## CELE_F01G4.6 (Phosphate carrier protein, mitochondrial) in Caenorhabditis elegans

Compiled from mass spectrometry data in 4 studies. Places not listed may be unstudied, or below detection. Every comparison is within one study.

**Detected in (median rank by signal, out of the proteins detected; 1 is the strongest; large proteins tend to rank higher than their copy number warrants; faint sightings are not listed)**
larva  rank 63 of 3300 (1 study)
dauer larva  rank 79 of 3100 (1 study)
whole animal  rank 180 of 2200 (3 studies, 95 to 380)